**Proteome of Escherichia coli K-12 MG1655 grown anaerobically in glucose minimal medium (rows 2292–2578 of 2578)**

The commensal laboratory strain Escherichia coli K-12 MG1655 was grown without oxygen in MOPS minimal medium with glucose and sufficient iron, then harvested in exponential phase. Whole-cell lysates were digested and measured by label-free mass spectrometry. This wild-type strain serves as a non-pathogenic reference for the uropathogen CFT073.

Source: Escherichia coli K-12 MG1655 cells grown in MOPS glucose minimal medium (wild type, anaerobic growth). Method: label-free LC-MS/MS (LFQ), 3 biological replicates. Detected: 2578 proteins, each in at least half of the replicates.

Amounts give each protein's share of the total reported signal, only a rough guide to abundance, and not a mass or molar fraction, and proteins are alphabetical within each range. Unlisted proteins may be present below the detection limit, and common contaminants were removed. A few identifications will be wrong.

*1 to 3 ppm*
- aat
- acpH
- arnD
- btsS
- c0413
- c0435
- c1192
- c1203
- c1483
- c1501
- c1530
- c1801
- c2158
- c2348
- c2419
- c2459
- c2495
- c2560
- c2562
- c3694
- c3775
- c4548
- c4779
- c4838
- c5372
- c5382
- ccmF
- celF
- chaB
- chbG
- cheZ
- clcA
- clpS
- csgD
- cynR
- cyoB
- dctR
- dgcJ
- dkgB
- entC
- fdnH
- feaB
- fepA
- fhuC
- fimB
- flgH
- fliA
- glcF
- glxK
- hcp
- hiuH
- hlyA
- hlyB
- holC
- hpf
- hybD
- hycA
- kduI
- kefB
- kpsE
- kpsF
- lsrG
- lysR
- malI
- mchF
- mdlB
- melA
- mltD
- mngB
- moaA
- modC
- mqo
- murR
- nadD
- nanK
- nei
- nhoA
- nrdF
- paaX
- papGII
- pgpB
- pgpC
- pgtP
- phrB
- plsY
- polB
- potC
- pqqL
- psuG
- puuA
- puuD
- rfaQ
- rfaY
- rihC
- rlmA
- rnhA
- rpmJ2
- rppH
- rsxD
- rtcB
- sdhD
- selO
- tonB
- ulaD
- ulaG
- wecD
- xerD
- yaeP
- ybgA
- ybgJ
- ybhS
- ybiK
- ybiO
- ycfL
- ychA
- yciR
- ycjY
- ydcT
- ydeH
- ydhJ
- ydhX
- ydiO
- ydjG
- yfbS
- yfdQ
- yfeC
- yfiL
- yfiP
- ygaV
- ygcY
- ygjP
- yheT
- yheV
- yhjC
- yhjN
- yhjS
- yidQ
- yieG
- yigZ
- yihW
- ylaB
- ylaC
- yliI
- ynfC
- ynjD
- yobB
- yodC
- yojI
- ypfI
- ypfM
- yqiB
- yqjH

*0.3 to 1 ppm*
- araC
- arfB
- arnT
- baeS
- bioC
- c0337
- c0765
- c0934
- c0946
- c1187
- c1451
- c1800
- c2399
- c2405
- c2457
- c2469
- c2484
- c2558
- c3143
- c3557
- c3674
- c3736
- c4016
- c4512
- c4769
- c5423
- c5426
- cdgI
- chuS
- chuW
- csgG
- dinD
- entH
- exbD
- fadM
- fecB
- fhuA
- fsr
- ftsW
- fxsA
- gsiD
- guaD
- hscB
- hycF
- hycG
- ibpB
- iroN
- lpxP
- mchE
- mdtC
- metI
- mhpR
- patA
- puuC
- rspA
- sdiA
- srkA
- ssuD
- sufE
- tsuB
- tusB
- vsr
- waaL
- waaW
- yahD
- yaiA
- ycgC
- yciG
- yddB
- yeaC
- yhcA
- yhdZ
- yhhJ
- yieE
- yjiG
- ykgG
- ykgI
- yoaA
- yrbL

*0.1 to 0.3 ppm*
- c0945
- c1269
- c1410
- c1968
- c2423
- c2458
- c2468
- c3206
- c3750
- c3771
- c4501
- c5373
- c5424
- citD
- citF
- eutM
- fecA
- fepB
- fepC
- fes
- fimH
- focC
- focD
- gadW
- glpE
- iroB
- iroD
- iucA
- iucB
- iucC
- iucD
- nrdE
- papD_2
- puuB
- rspB
- trhO
- ydcA
- yejE
- ygfA
- zraP

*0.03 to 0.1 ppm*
- c0651
- c1843
- c2563
- c3610
- c3696
- c3770
- c5174
- chuA
- chuT
- citE
- iroE
- manB

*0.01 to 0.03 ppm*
- chuX
- chuY
- cybC
- mchC